pkn2 – Serine/threonine-protein kinase N2, Danio rerio [A7MBL8]

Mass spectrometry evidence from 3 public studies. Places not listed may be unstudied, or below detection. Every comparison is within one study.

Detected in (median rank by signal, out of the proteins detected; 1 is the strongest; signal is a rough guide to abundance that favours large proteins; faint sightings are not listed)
• PAC2 cells; no. 2300 of 6400 (1 study)
• embryo; no. 4200 of 7700 (1 study)
• larval trunk; no. 4700 of 6800 (1 study)